Sus scrofa SCAMP3 (Secretory carrier-associated membrane protein) [F1RLJ4]

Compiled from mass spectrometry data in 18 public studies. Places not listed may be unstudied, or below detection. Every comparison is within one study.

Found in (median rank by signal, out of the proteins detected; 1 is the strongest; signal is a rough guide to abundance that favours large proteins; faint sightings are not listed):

  cecum | no. 1100 of 3500 (1 study)
  pancreas | no. 1700 of 6500 (2 studies, 1000 to 2300)
  lung | no. 1500 of 4600 (1 study)
  pancreatic ductal organoids | no. 2100 of 8300 (1 study)
  lung | no. 1900 of 6100 (1 study)
  skeletal muscle | no. 1300 of 3000 (1 study)
  liver | no. 1900 of 5600 (1 study)
  granulosa cells | no. 1700 of 4300 (1 study)
  proximal colon | no. 1600 of 3500 (1 study)
  left ventricle | no. 2000 of 5000 (1 study)
  breast | no. 1300 of 2200 (1 study)
  pituitary gland | no. 2300 of 6400 (1 study)
  caudate nucleus | no. 2100 of 5100 (1 study)
  cerebral cortex | no. 2000 of 4600 (1 study)
  right ventricle | no. 2100 of 5000 (1 study)
  IPEC-J2 cells | no. 1300 of 2000 (1 study)
  IPEC-J2 cells (Sus scrofa with Salmonella enterica) | no. 1400 of 2100 (1 study)
  left atrium | no. 2300 of 5200 (1 study)
  jejunum | no. 1900 of 3500 (1 study)
  heart left ventricle | no. 1900 of 3500 (1 study)
  right atrium | no. 2400 of 5200 (1 study)
  duodenum | no. 2300 of 3500 (1 study)
  ileum | no. 2300 of 3300 (1 study)
  endometrium | no. 2900 of 5100 (1 study)
  anterior pituitary cells | no. 4200 of 6400 (1 study)

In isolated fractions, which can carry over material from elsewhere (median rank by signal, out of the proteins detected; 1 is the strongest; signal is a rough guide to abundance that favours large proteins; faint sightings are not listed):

  gastric parietal cells, tubulovesicles | no. 200 of 2400 (1 study)
  gastric parietal cells, stimulation-associated vesicles | no. 380 of 2400 (1 study)